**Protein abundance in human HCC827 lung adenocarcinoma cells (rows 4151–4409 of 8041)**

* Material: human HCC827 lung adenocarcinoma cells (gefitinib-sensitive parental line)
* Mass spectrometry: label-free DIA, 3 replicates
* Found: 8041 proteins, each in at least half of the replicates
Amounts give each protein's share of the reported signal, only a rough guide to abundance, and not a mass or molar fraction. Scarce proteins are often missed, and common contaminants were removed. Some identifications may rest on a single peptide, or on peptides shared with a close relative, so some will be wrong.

gene	name	amount (ppm)
NOP10	H/ACA ribonucleoprotein complex subunit 3	32
RAB40C	Ras-related protein Rab-40C	32
MAP7D1	MAP7 domain-containing protein 1	32
AKAP17A	A-kinase anchor protein 17A	32
TIMM22	Mitochondrial import inner membrane translocase subunit Tim22	32
RABGAP1	Rab GTPase-activating protein 1	32
BAG2	BAG family molecular chaperone regulator 2	32
CLPP	ATP-dependent Clp protease proteolytic subunit, mitochondrial	32
CDC42SE1	CDC42 small effector protein 1	32
EDC3	Enhancer of mRNA-decapping protein 3	32
RNMT	mRNA cap guanine-N(7) methyltransferase	32
RNF167	E3 ubiquitin-protein ligase RNF167	32
DDAH2	Putative hydrolase DDAH2	32
EBP	3-beta-hydroxysteroid-Delta(8),Delta(7)-isomerase	32
MIGA1	Mitoguardin 1	32
CHAC2	Glutathione-specific gamma-glutamylcyclotransferase 2	32
PET100	Protein PET100 homolog, mitochondrial	32
SLC29A1	Equilibrative nucleoside transporter 1	32
AP3M2	AP-3 complex subunit mu-2	32
RAB22A	Ras-related protein Rab-22A	32
DNAJC19	Mitochondrial import inner membrane translocase subunit TIM14	32
ADD3	Gamma-adducin	32
MAST2	Microtubule-associated serine/threonine-protein kinase 2	32
SUGP1	SURP and G-patch domain-containing protein 1	32
PLXNA1	Plexin-A1	32
MAPKAPK5	MAP kinase-activated protein kinase 5	32
C6orf47	Uncharacterized protein C6orf47	32
DPP4	Dipeptidyl peptidase 4	32
MT-CO3	Cytochrome c oxidase subunit 3	32
UBE2G1	Ubiquitin-conjugating enzyme E2 G1	32
TP53BP2	Apoptosis-stimulating of p53 protein 2	32
CASP3	Caspase-3	32
FHIP2B	FHF complex subunit HOOK-interacting protein 2B	32
HIGD1A	HIG1 domain family member 1A, mitochondrial	32
FOSL2	Fos-related antigen 2	32
SREK1IP1	Protein SREK1IP1	32
DENND3	DENN domain-containing protein 3	32
XRN1	5'-3' exoribonuclease 1	32
BROX	BRO1 domain-containing protein BROX	32
MTA2	Metastasis-associated protein MTA2	32
SAAL1	Protein SAAL1	32
MRPL21	Large ribosomal subunit protein bL21m	32
CMC2	COX assembly mitochondrial protein 2 homolog	32
GEMIN7	Gem-associated protein 7	32
DOCK1	Dedicator of cytokinesis protein 1	32
AMDHD2	N-acetylglucosamine-6-phosphate deacetylase	32
SHPK	Sedoheptulokinase	32
EXOSC5	Exosome complex component RRP46	32
OMA1	Metalloendopeptidase OMA1, mitochondrial	32
DDX50	ATP-dependent RNA helicase DDX50	32
ADAM9	Disintegrin and metalloproteinase domain-containing protein 9	32
GPRC5A	Retinoic acid-induced protein 3	32
AFF4	AF4/FMR2 family member 4	31
TSPAN13	Tetraspanin-13	31
STS	Steryl-sulfatase	31
BNIP3L	BCL2/adenovirus E1B 19 kDa protein-interacting protein 3-like	31
GNG5	Guanine nucleotide-binding protein G(I)/G(S)/G(O) subunit gamma-5	31
SDF2L1	Stromal cell-derived factor 2-like protein 1	31
GDAP1	Ganglioside-induced differentiation-associated protein 1	31
ADISSP	Adipose-secreted signaling protein	31
TBC1D1	TBC1 domain family member 1	31
FADD	FAS-associated death domain protein	31
RETREG2	Reticulophagy regulator 2	31
SURF2	Surfeit locus protein 2	31
MRRF	Ribosome-recycling factor, mitochondrial	31
NDUFAF5	Arginine-hydroxylase NDUFAF5, mitochondrial	31
MB21D2	Nucleotidyltransferase MB21D2	31
TAF1	Transcription initiation factor TFIID subunit 1	31
C3	Complement C3	31
PUS3	tRNA pseudouridine(38/39) synthase	31
SLBP	Histone RNA hairpin-binding protein	31
MRPL51	Large ribosomal subunit protein mL51	31
DERL1	Derlin-1	31
ZHX2	Zinc fingers and homeoboxes protein 2	31
GNL3L	Guanine nucleotide-binding protein-like 3-like protein	31
ACAA2	3-ketoacyl-CoA thiolase, mitochondrial	31
RHOF	Rho-related GTP-binding protein RhoF	31
NRP1	Neuropilin-1	31
RBM42	RNA-binding protein 42	31
PCYT2	Ethanolamine-phosphate cytidylyltransferase	31
IL13RA1	Interleukin-13 receptor subunit alpha-1	31
VAMP2	Vesicle-associated membrane protein 2	31
NUP42	Nucleoporin NUP42	31
FA2H	Fatty acid 2-hydroxylase	31
SRXN1	Sulfiredoxin-1	31
PCBD1	Pterin-4-alpha-carbinolamine dehydratase	31
NR2F6	Nuclear receptor subfamily 2 group F member 6	31
GLCE	D-glucuronyl C5-epimerase	31
TRMT11	tRNA (guanine(10)-N(2))-methyltransferase TRMT11	31
MFAP1	Microfibrillar-associated protein 1	31
S100A16	Protein S100-A16	31
GYS1	Glycogen [starch] synthase, muscle	31
PPP1CC	Serine/threonine-protein phosphatase PP1-gamma catalytic subunit	31
ELF1	ETS-related transcription factor Elf-1	31
PTPMT1	Phosphatidylglycerophosphatase and protein-tyrosine phosphatase 1	31
CPTP	Ceramide-1-phosphate transfer protein	31
TBC1D2	TBC1 domain family member 2A	31
APLP2	Amyloid beta precursor like protein 2	31
SLC4A1AP	Kanadaptin	31
BCL9L	B-cell CLL/lymphoma 9-like protein	31
AKR1C3	Aldo-keto reductase family 1 member C3	31
SLC6A14	Sodium- and chloride-dependent neutral and basic amino acid transporter B(0+)	31
DTL	Denticleless protein homolog	31
BLTP1	Bridge-like lipid transfer protein family member 1	31
DHX35	Probable ATP-dependent RNA helicase DHX35	31
SUGP2	SURP and G-patch domain-containing protein 2	31
SELENBP1	Methanethiol oxidase	31
GGA2	ADP-ribosylation factor-binding protein GGA2	31
COG8	Conserved oligomeric Golgi complex subunit 8	31
LUC7L	Putative RNA-binding protein Luc7-like 1	31
TSEN34	tRNA-splicing endonuclease subunit Sen34	31
PIGS	GPI-anchor transamidase component PIGS	31
MICALL1	MICAL-like protein 1	31
IST1	IST1 homolog	31
MALT1	Mucosa-associated lymphoid tissue lymphoma translocation protein 1	31
SCAP	Sterol regulatory element-binding protein cleavage-activating protein	31
PCM1	Pericentriolar material 1 protein	31
ENOSF1	Mitochondrial enolase superfamily member 1	31
AKAP8	A-kinase anchor protein 8	31
TIMM10B	Mitochondrial import inner membrane translocase subunit Tim10 B	31
CMIP	C-Maf-inducing protein	31
RBM7	RNA-binding protein 7	31
GSK3A	Glycogen synthase kinase-3 alpha	31
SLC43A3	Equilibrative nucleobase transporter 1	31
C9orf78	Splicing factor C9orf78	31
FKBP9	Peptidyl-prolyl cis-trans isomerase FKBP9	31
KLHL7	Kelch-like protein 7	31
DNAAF2	Protein kintoun	31
FAM114A1	Protein NOXP20	31
PTK2B	Protein-tyrosine kinase 2-beta	31
TRUB1	Pseudouridylate synthase TRUB1	30
RAB38	Ras-related protein Rab-38	30
ATP13A3	Polyamine-transporting ATPase 13A3	30
RASA1	Ras GTPase-activating protein 1	30
MROH1	Maestro heat-like repeat-containing protein family member 1	30
RHOT2	Mitochondrial Rho GTPase 2	30
CDKN2AIPNL	CDKN2AIP N-terminal-like protein	30
B4GALT7	Beta-1,4-galactosyltransferase 7	30
TAPT1	Transmembrane anterior posterior transformation protein 1 homolog	30
MOB4	MOB-like protein phocein	30
CGAS	Cyclic GMP-AMP synthase	30
APOE	Apolipoprotein E	30
LIAS	Lipoyl synthase, mitochondrial	30
PIGG	GPI ethanolamine phosphate transferase 2, catalytic subunit	30
NCAPG2	Condensin-2 complex subunit G2	30
SULT2B1	Sulfotransferase 2B1	30
EXOC5	Exocyst complex component 5	30
AP3S1	AP-3 complex subunit sigma-1	30
COASY	Bifunctional coenzyme A synthase	30
SMN1	Survival motor neuron protein	30
NADK	NAD kinase	30
PIAS4	E3 SUMO-protein ligase PIAS4	30
PHKB	Phosphorylase b kinase regulatory subunit beta	30
PI4K2B	Phosphatidylinositol 4-kinase type 2-beta	30
MECP2	Methyl-CpG-binding protein 2	30
TRAPPC12	Trafficking protein particle complex subunit 12	30
DNAJC2	DnaJ homolog subfamily C member 2	30
TRUB2	Pseudouridylate synthase TRUB2, mitochondrial	30
UQCR10	Cytochrome b-c1 complex subunit 9	30
NAP1L5	Nucleosome assembly protein 1-like 5	30
NEK6	Serine/threonine-protein kinase Nek6	30
MLST8	Target of rapamycin complex subunit LST8	30
LGR4	Leucine-rich repeat-containing G-protein coupled receptor 4	30
FOXRED1	FAD-dependent oxidoreductase domain-containing protein 1	30
SDAD1	Protein SDA1 homolog	30
VPS8	Vacuolar protein sorting-associated protein 8 homolog	30
MTCL1	Microtubule cross-linking factor 1	30
ARL2	ADP-ribosylation factor-like protein 2	30
MICOS13	MICOS complex subunit MIC13	30
BTBD2	BTB/POZ domain-containing protein 2	30
STAT5B	Signal transducer and activator of transcription 5B	30
SPTLC2	Serine palmitoyltransferase 2	30
ZGPAT	Zinc finger CCCH-type with G patch domain-containing protein	30
MRPL44	Large ribosomal subunit protein mL44	30
NOL3	Nucleolar protein 3	30
DDX55	ATP-dependent RNA helicase DDX55	30
BRD1	Bromodomain-containing protein 1	30
AP2S1	AP-2 complex subunit sigma	30
HAUS4	HAUS augmin-like complex subunit 4	30
TOE1	Target of EGR1 protein 1	30
VPS41	Vacuolar protein sorting-associated protein 41 homolog	30
PPP6C	Serine/threonine-protein phosphatase 6 catalytic subunit	30
ATP6V1H	V-type proton ATPase subunit H	30
CHMP4C	Charged multivesicular body protein 4c	30
PPIP5K2	Inositol hexakisphosphate and diphosphoinositol-pentakisphosphate kinase 2	30
TTPAL	Alpha-tocopherol transfer protein-like	30
PRRC1	Protein PRRC1	30
PSMB10	Proteasome subunit beta type-10	30
DDX41	Probable ATP-dependent RNA helicase DDX41	30
CCDC25	Coiled-coil domain-containing protein 25	30
RND3	Rho-related GTP-binding protein RhoE	30
ERI1	3'-5' exoribonuclease 1	30
HERC4	Probable E3 ubiquitin-protein ligase HERC4	30
MAP2K2	Dual specificity mitogen-activated protein kinase kinase 2	30
DMXL2	DmX-like protein 2	30
USP34	Ubiquitin carboxyl-terminal hydrolase 34	30
PCCB	Propionyl-CoA carboxylase beta chain, mitochondrial	30
INTS9	Integrator complex subunit 9	30
CTDP1	RNA polymerase II subunit A C-terminal domain phosphatase	30
MRPL40	Large ribosomal subunit protein mL40	30
RPP25	Ribonuclease P protein subunit p25	30
SETD2	Histone-lysine N-methyltransferase SETD2	30
WASF2	Actin-binding protein WASF2	30
TAX1BP1	Tax1-binding protein 1	30
MED1	Mediator of RNA polymerase II transcription subunit 1	29
RAD51	DNA repair protein RAD51 homolog 1	29
MTARC1	Mitochondrial amidoxime-reducing component 1	29
SCNN1A	Epithelial sodium channel subunit alpha	29
TSSC4	U5 small nuclear ribonucleoprotein TSSC4	29
FAM120B	Constitutive coactivator of peroxisome proliferator-activated receptor gamma	29
COMMD9	COMM domain-containing protein 9	29
PKP2	Plakophilin-2	29
CHD1	Chromodomain-helicase-DNA-binding protein 1	29
TOP3A	DNA topoisomerase 3-alpha	29
CLCN3	H(+)/Cl(-) exchange transporter 3	29
ABR	Active breakpoint cluster region-related protein	29
ORC5	Origin recognition complex subunit 5	29
FGD4	FYVE, RhoGEF and PH domain-containing protein 4	29
USP40	Ubiquitin carboxyl-terminal hydrolase 40	29
FHL2	Four and a half LIM domains protein 2	29
AATF	Protein AATF	29
NCSTN	Nicastrin	29
CSTF3	Cleavage stimulation factor subunit 3	29
CAVIN3	Caveolae-associated protein 3	29
FDXR	NADPH:adrenodoxin oxidoreductase, mitochondrial	29
EPM2AIP1	EPM2A-interacting protein 1	29
PTGES	Prostaglandin E synthase	29
NADK2	NAD kinase 2, mitochondrial	29
NOC4L	Nucleolar complex protein 4 homolog	29
ALG11	GDP-Man:Man(3)GlcNAc(2)-PP-Dol alpha-1,2-mannosyltransferase	29
LIMCH1	LIM and calponin homology domains-containing protein 1	29
ELMO2	Engulfment and cell motility protein 2	29
KCT2	Keratinocyte-associated transmembrane protein 2	29
HACE1	E3 ubiquitin-protein ligase HACE1	29
DDX52	Probable ATP-dependent RNA helicase DDX52	29
MYO5A	Unconventional myosin-Va	29
CHST14	Carbohydrate sulfotransferase 14	29
NECTIN2	Nectin-2	29
PTK2	Focal adhesion kinase 1	29
POLR2E	DNA-directed RNA polymerases I, II, and III subunit RPABC1	29
ANKRD22	Ankyrin repeat domain-containing protein 22	29
KIF13B	Kinesin-like protein KIF13B	29
CLDN3	Claudin-3	29
LUC7L3	Luc7-like protein 3	29
NCBP2AS2	Protein NCBP2AS2	29
BET1L	BET1-like protein	29
AKAP11	A-kinase anchor protein 11	29
MTRR	Methionine synthase reductase	29
MRPS14	Small ribosomal subunit protein uS14m	29
INTS11	Integrator complex subunit 11	29
OVCA2	Esterase OVCA2	29
SETD1A	Histone-lysine N-methyltransferase SETD1A	29
VIL1	Villin-1	29
BMPR2	Bone morphogenetic protein receptor type-2	29
FAM135A	Protein FAM135A	29
TCF25	Ribosome quality control complex subunit TCF25	29
FNDC3A	Fibronectin type-III domain-containing protein 3A	29
GCC1	GRIP and coiled-coil domain-containing protein 1	29
ADRB2	Beta-2 adrenergic receptor	29